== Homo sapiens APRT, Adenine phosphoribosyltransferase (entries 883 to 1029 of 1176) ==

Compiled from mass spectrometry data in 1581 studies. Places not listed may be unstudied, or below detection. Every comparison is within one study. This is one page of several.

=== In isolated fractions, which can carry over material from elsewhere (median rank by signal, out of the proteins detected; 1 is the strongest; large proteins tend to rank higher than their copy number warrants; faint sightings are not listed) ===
- HEK293F cells, cytoplasm	rank 240 of 5700 (1 study)
- LNCaP cells, extracellular vesicles	rank 210 of 3800 (1 study)
- IMR-90 cells, soluble fraction	rank 300 of 7100 (1 study)
- HEK293 cells, cytosol	rank 170 of 2200 (2 studies)
- breast adipose tissue, extracellular vesicles	rank 200 of 2300 (1 study)
- HEK293 cells, soluble fraction	rank 270 of 4300 (1 study)
- LAPC-4 cells, extracellular vesicles	rank 330 of 5600 (1 study)
- foreskin fibroblasts, cytoplasm	rank 350 of 5900 (1 study)
- engineered vascular tissue, soluble extract	rank 410 of 8100 (1 study)
- Capan-2 cells, culture medium	rank 110 of 560 (1 study)
- KE-37 cells, centrosomes	rank 260 of 3000 (1 study)
- seminal plasma, extracellular vesicles	rank 240 of 2200 (1 study)
- MIA PaCa-2 cells, soluble fraction	rank 230 of 2000 (1 study)
- Jurkat cells, extracellular vesicles	rank 300 of 3100 (2 studies, 230 to 370)
- MDA-MB-231 cells, cytosol	rank 360 of 4200 (1 study)
- THP-1 cells, culture medium	rank 250 of 2000 (1 study)
- primary NK cells, extracellular vesicles	rank 240 of 1700 (1 study)
- apoptotic bodies, extracellular vesicles	rank 290 of 2200 (1 study)
- neutrophils, cytosol	rank 250 of 1500 (1 study)
- 16HBE14o- cells, extracellular vesicles	rank 180 of 830 (1 study)
- amniotic fluid, extracellular vesicles	rank 370 of 3400 (3 studies, 320 to 580)
- Expi293F cells, extracellular vesicles	rank 340 of 2900 (1 study)
- MIHA cells, extracellular vesicles	rank 270 of 1800 (1 study)
- SiHa cells, cytoplasm	rank 300 of 2200 (1 study)
- PC-3 cells, extracellular vesicles	rank 400 of 3600 (1 study)
- HCT116 cells, extracellular vesicles	rank 290 of 1800 (1 study)
- LoVo cells, extracellular vesicles	rank 300 of 2000 (1 study)
- liver, S9 fraction	rank 200 of 850 (1 study)
- AGS cells, extracellular vesicles (Homo sapiens with Helicobacter pylori)	rank 270 of 1600 (1 study)
- MCF10A cells, extracellular vesicles	rank 320 of 2100 (1 study)
- HEK293 cells, extracellular vesicles	rank 200 of 770 (1 study)
- MCF7 cells, cytosol	rank 200 of 810 (1 study)
- MDA-MB-231 cells, sheddome supernatant	rank 330 of 2100 (1 study)
- lung, soluble fraction	rank 350 of 2300 (1 study)
- virions (Zaire ebolavirus with Homo sapiens)	rank 430 of 3300 (1 study)
- urine, extracellular vesicles	rank 330 of 1700 (2 studies, 210 to 440)
- K562 cells, NP-40-soluble fraction	rank 580 of 5400 (1 study)
- HT-29 cells, extracellular vesicles	rank 390 of 2300 (1 study)
- HD-MB03 cells, nucleus	rank 380 of 2200 (1 study)
- HT-1197 cells, amyloid fraction	rank 320 of 1500 (1 study)
- AC16 cells, extracellular vesicles	rank 380 of 2000 (1 study)
- MCF-7 cells, extracellular vesicles	rank 330 of 1500 (4 studies, 34 to 590)
- vascular smooth muscle cells, extracellular vesicles	rank 540 of 3900 (1 study)
- HCT116 cells, membranes	rank 430 of 2400 (1 study)
- L363 cells, cell surface	rank 490 of 3000 (1 study)
- AMO-1 cells, cell surface	rank 440 of 2200 (1 study)
- MHCCLM3 cells, extracellular vesicles	rank 360 of 1500 (1 study)
- NCI-H358 cells in decellularized lung scaffold, extracellular matrix extract (Homo sapiens with Rattus norvegicus)	rank 510 of 3000 (1 study)
- trophectoderm stem cells, extracellular vesicles	rank 460 of 2300 (1 study)
- HCT116 cells, cytoplasm	rank 520 of 3000 (2 studies, 390 to 660)
- K562 cells, extracellular vesicles	rank 410 of 1700 (2 studies, 290 to 530)
- prostate cancer cells, culture medium	rank 590 of 3600 (2 studies, 230 to 960)
- KG-1a cells, SMA-resistant membranes	rank 530 of 2700 (1 study)
- MHCC97L cells, extracellular vesicles	rank 390 of 1500 (1 study)
- Caco-2 cells, culture medium	rank 480 of 2100 (2 studies, 400 to 550)
- HL-60 cells, nucleus	rank 460 of 1900 (1 study)
- C-33 A cells, cytoplasm	rank 530 of 2300 (1 study)
- Caco-2 cells, extracellular vesicles	rank 460 of 1700 (1 study)
- MOLM-14 cells, extracellular vesicles	rank 600 of 2800 (1 study)
- HEK293T cells, FUS droplets	rank 560 of 2400 (1 study)
- ARPE-19 cells, extracellular vesicles	rank 490 of 1700 (1 study)
- MDA-MB-231 cells, extracellular vesicles	rank 520 of 1900 (1 study)
- HUVEC, extracellular matrix deposit	rank 490 of 1700 (1 study)
- BEL-1 cells, cell surface	rank 570 of 2300 (1 study)
- nasal epithelial cells, mucus	rank 750 of 4000 (1 study)
- 16HBE14o- cells, microvesicles	rank 740 of 3800 (1 study)
- virions (Human betaherpesvirus 5 with Homo sapiens)	rank 640 of 2800 (1 study)
- fibroblasts, cytosol (Homo sapiens with Murine respirovirus)	rank 940 of 5900 (1 study)
- U937 cells, culture medium	rank 560 of 2100 (1 study)
- LoVo cells, culture medium	rank 560 of 2100 (1 study)
- bronchial epithelial cells, mucus	rank 770 of 4000 (1 study)
- pancreatic cancer cell lines, culture medium	rank 790 of 4100 (1 study)
- A549 cells, late endosomes (Homo sapiens with Influenza A virus)	rank 1100 of 7200 (1 study)
- P493-6 cells, membranes	rank 670 of 2700 (1 study)
- umbilical vein endothelial cells, mitochondria (Homo sapiens with Acinetobacter baumannii)	rank 640 of 2600 (1 study)
- fibroblasts, cytosol	rank 1000 of 6100 (1 study)
- MOLM-13 cells, mitochondria	rank 600 of 2100 (1 study)
- BEAS-2B cells, cytoplasm	rank 810 of 3800 (1 study)
- HEK293T cells, extracellular vesicles	rank 600 of 2100 (2 studies, 590 to 620)
- A549 cells, early endosomes (Homo sapiens with Influenza A virus)	rank 1100 of 7400 (1 study)
- NGP cells, plasma membrane	rank 990 of 5500 (1 study)
- MDA-MB-231 cells, culture medium	rank 740 of 3000 (1 study)
- brain microvascular endothelial cells, extracellular vesicles	rank 640 of 2200 (2 studies, 440 to 840)
- MDA-MB-231 cells, membranes	rank 910 of 4300 (1 study)
- SHEP21N cells, membranes	rank 790 of 3200 (1 study)
- ascites, extracellular vesicles	rank 760 of 2900 (1 study)
- iPSC-derived motor neurons, synaptosomes	rank 810 of 3300 (1 study)
- SW480 cells, culture medium	rank 850 of 3700 (2 studies, 480 to 1200)
- iPSC-derived astrocytes, extracellular vesicles	rank 860 of 3600 (1 study)
- HEK293 cells, culture medium	rank 720 of 2500 (1 study)
- induced pluripotent stem cells, mitochondria-enriched membranes	rank 860 of 3300 (1 study)
- T128 cells, cell surface	rank 800 of 2800 (1 study)
- brain white matter, myelin	rank 1000 of 4600 (1 study)
- kidney organoids, extracellular matrix	rank 980 of 3500 (1 study)
- iPSC-derived astrocytes, extracellular vesicles (Homo sapiens with JC polyomavirus)	rank 1000 of 3600 (1 study)
- HEK293 cells, nucleoplasm	rank 980 of 3400 (1 study)
- HEK293 cells, mitochondria	rank 1400 of 7000 (2 studies, 1200 to 1600)
- H1299 cells, nuclear inclusions	rank 970 of 3300 (1 study)
- iPSC-derived cortical neurons, insoluble fraction	rank 970 of 3200 (1 study)
- U2OS cells, mitochondria-enriched membranes	rank 1100 of 3900 (1 study)
- kidney organoids, cellular fraction	rank 1100 of 4100 (1 study)
- lung cancer cell lines, culture medium	rank 1200 of 4100 (1 study)
- foreskin fibroblasts, nucleus	rank 1200 of 4500 (1 study)
- BLaER1 cells, chromatin	rank 1400 of 4800 (1 study)
- IMR-90 cells, insoluble fraction	rank 1700 of 7300 (1 study)
- 16HBE14o- cells, microvesicles (Homo sapiens with Mycobacteroides abscessus)	rank 1400 of 4500 (1 study)
- SK-N-BE(2)-C cells, plasma membrane	rank 1400 of 4900 (1 study)

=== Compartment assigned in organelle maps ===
- cytosol	U2OS cells, Flp-In 293 cells, HFFF2 cells, HEK293 cells, SGBS adipocytes, SGBS preadipocytes, THP-1 cells, iNeurons, HaCaT cells, iPSC-CMs, CFBE41o- cells, A549 cells

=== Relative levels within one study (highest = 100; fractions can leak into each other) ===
- haematopoietic and lymphoid cancer cell lines 100, breast cancer cell lines 70, large intestine cancer cell lines 68, prostate cancer cell lines 67, down to upper aerodigestive tract cancer cell lines 29
- RERF-LC-KJ cells 100, ABC-1 cells 86, PC-3 cells 23
- T47D cells 100, HCC38 cells 83, MCF7 cells 83, BT-20 cells 82, down to MDA-MB-157 cells 46
- HCC1937 cells 100, MDA-MB-453 cells 69, MDA-MB-468 cells 65, SUM185PE cells 60, down to BT-549 cells 41
- induced pluripotent stem cells 100, cortical neurons 14, neural progenitor cells 10
- hepatocytes 100, Kupffer cells 71, hepatic stellate cells 64, liver sinusoidal endothelial cells 14
- BEL-1 cells cell surface 100, KOPN-8 cells cell surface 52, RS4;11 cells cell surface 37, EBV B lymphoblastoid cells cell surface 37, down to REH cells cell surface 6
- epidermis 100, stratum corneum 73, subcutis 16, dermis 13
- SKM-1 cells 100, MM1 cells 83, EOL-1 cells 78, PL-21 cells 74, down to PLB-985 cells 24
- SK-MEL-1 cells 100, SH-4 cells 76, A375 cells 74, G-361 cells 61, down to RPMI-7951 cells 33
- TT cells 100, KYSE-270 cells 47, SU.86.86 cells 37, COR-L24 cells 24
- PL45 cells 100, AsPC-1 cells 80, Hs 766T cells 69, MIA PaCa-2 cells 48
- NUGC cells 100, MKN cells 73, HFE cells 13
- Jurkat cells 100, HEK293T cells 98, CAL-33 cells 57, SK-N-AS cells 38
- HepG2 cells 100, HuH-1 cells 84, Huh7 cells 79, SNU-182 cells 77, down to PH5CH hepatocytes 38
- MCF7 cells 100, Jurkat cells 81, BLM cells 80, K562 cells 78, down to LPS141 cells 23
- pancreatic cancer cell lines culture medium 100, lung cancer cell lines culture medium 59, colorectal cancer cell lines culture medium 53, cancer-associated fibroblasts culture medium 50
- Panc 10.05 cells 100, PANC-1 cells 72, HPAC cells 68, SW1990 cells 58, down to AsPC-1 cells 35
- HepG2 cells 100, HuH-1 cells 85, Huh7 cells 78, SNU-182 cells 77, down to PH5CH cells 37
- NCI-H1437 cells culture medium 100, NCI-H1975 cells culture medium 82, NCI-H23 cells culture medium 27
- astrocytes membranes 100, GIN31 cells membranes 73, GIN28 cells membranes 72, GIN8 cells membranes 48
- gastric tumor tissue immune cells 100, gastric tumor stroma 59, gastric tumor tissue 19
- fractions of neural stem cells: cytosol 100, whole 90, nucleus 21
- K562 cells 100, NOMO-1 cells 57, MOLM-16 cells 38
- MCF10A cells 100, BT-549 cells 38, MDA-MB-231 cells 36
- fractions of MDA-MB-231 cells: small extracellular vesicles 100, blebbisomes 43, motile vesicles 35, large extracellular vesicles 23

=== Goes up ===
- human A1847 ovarian cancer cells; dBET6-resistant vs parental: 1.6x (n=4)
- human A1847 ovarian cancer cells; thalidomide-degrader-resistant vs parental: 1.8x (n=4)
- large extracellular vesicles isolated from blood plasma of healthy adults; 7 days storage vs immediate processing, citrate tube: 3.9x (n=3)
- concentrated conditioned medium of human bone marrow-derived multipotent stromal cells cultured in serum-free medium; CHIR99021 vs untreated: 1.8x (n=4)
- surgically resected breast tissue from patients with triple-negative breast cancer; triple-negative breast tumor vs matched adjacent non-tumor tissue: 1.5x (n=9)
- human Caco-2 cells; TNFa-mix vs untreated: 1.7x (n=6)
- human Calu-3 cells; SARS-CoV-2 infection (24 h) vs mock: 2.2x (n=3)
- human H1944 lung adenocarcinoma cells grown after hormone deprivation; hydrocortisone (2.75 µM, 48 h) vs vehicle: 1.5x (n=3)
- human HCC827 lung adenocarcinoma cells; gefitinib-resistant HCC827/GR vs parental HCC827: 2.2x (n=3)
- mitochondria isolated from human HEK293 cells; GTPBP8 knockout vs wild type: 2.7x (n=3)
- human HEK293T cells; MG132 vs DMSO in cysteine-free medium: 1.8x (n=4)
- human HT29 colorectal cancer cells; PHD2 and GSTP1 double knockout vs control: 2.2x (n=3)
- NP-40-insoluble fraction of human IMR90 lung fibroblasts; replicative senescent vs proliferative: 1.5x (n=4)